Zea mays Hydroxyproline-rich glycoprotein family protein (ZEAMMB73_Zm00001d022421)

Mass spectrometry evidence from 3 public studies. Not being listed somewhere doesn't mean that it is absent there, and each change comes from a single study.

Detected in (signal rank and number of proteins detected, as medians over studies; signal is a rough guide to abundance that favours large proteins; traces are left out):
- embryo; #67 of 1700 (1 study)
- root; #100 of 980 (2 studies, 9 to 200)
- callus; #170 of 1400 (1 study)

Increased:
- mature zygotic embryos of maize Tuxpeño VS-535 vs immature zygotic embryos of maize Tuxpeño VS-535; mature embryo vs immature embryo: 1.7× (n=3)

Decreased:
- callus induced in culture from immature zygotic embryos of maize Tuxpeño VS-535 vs immature zygotic embryos of maize Tuxpeño VS-535; callus induced from immature embryo (one month) vs immature embryo: 1.6× (n=3)
- callus induced in culture from mature zygotic embryos of maize Tuxpeño VS-535 vs mature zygotic embryos of maize Tuxpeño VS-535; callus induced from mature embryo (one month) vs mature embryo: 3.2× (n=3)